== Pseudomonas aeruginosa Probable oxidoreductase (PA0853) ==

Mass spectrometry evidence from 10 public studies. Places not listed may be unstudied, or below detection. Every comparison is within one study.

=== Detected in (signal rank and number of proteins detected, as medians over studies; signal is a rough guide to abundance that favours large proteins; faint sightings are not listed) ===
- cultured cells (Pseudomonas aeruginosa with Pseudomonas phage WCHPA-P1); #1300 of 3400 (1 study)
- cultured cells; #1700 of 3100 (8 studies, middle half 1200 to 1900)
- cultured cells (Pseudomonas aeruginosa with Pseudomonas phage phiKZ); #1800 of 3000 (2 studies, 1600 to 2000)

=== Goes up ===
- Pseudomonas aeruginosa clinical isolate LESB58 grown in cation-adjusted Mueller-Hinton broth; carbenicillin (4 h) vs untreated 4 h control: 2.7x (n=4)
- Pseudomonas aeruginosa PAO1 cells; 10 µM D3 vs DMSO: 1.7x (n=4)